== CHS (Chalcone synthase) in Vitis vinifera ==

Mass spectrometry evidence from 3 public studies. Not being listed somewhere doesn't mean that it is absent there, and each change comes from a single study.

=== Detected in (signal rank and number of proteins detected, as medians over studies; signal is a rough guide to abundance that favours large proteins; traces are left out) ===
berry mesocarp — rank 350 of 1400 (1 study)
berry skin (Vitis vinifera with Vitis berlandieri with Vitis riparia) — rank 320 of 1000 (1 study)
young leaf (Vitis vinifera with Grapevine red blotch virus) — rank 550 of 2400 (1 study)
berry skin — rank 560 of 1000 (1 study)
leaf petiole (Vitis vinifera with Grapevine red blotch virus) — rank 2300 of 4000 (1 study)

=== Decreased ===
berry mesocarp of Niagara Rosada grapevine; veraison vs pre-veraison: quantified only in Pre-veraison (n=3)
berry mesocarp of Niagara Rosada grapevine; post-veraison vs pre-veraison: quantified only in Pre-veraison (n=3)